## Transcriptional regulator, BadM/Rrf2 family (ZMO0116) in Zymomonas mobilis

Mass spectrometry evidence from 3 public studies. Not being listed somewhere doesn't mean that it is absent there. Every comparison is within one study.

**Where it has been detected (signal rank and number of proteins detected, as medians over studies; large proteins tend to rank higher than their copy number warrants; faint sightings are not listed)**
  cultured cells; no. 1100 of 1700 (1 study)

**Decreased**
  cellobiose-adapted growth vs glucose growth [cell pellets of Zymomonas mobilis ZM4 expressing Caulobacter crescentus glycosyl hydrolase GH3]: 2.1x (n=3)
  sucrose-adapted growth vs glucose growth [cell pellets of Zymomonas mobilis ZM4 expressing Caulobacter crescentus glycosyl hydrolase GH3]: 1.5x (n=3)
  0.1 M isobutanol vs untreated minimal medium [Zymomonas mobilis ZM4 cultures grown anaerobically]: 2.8x (n=4)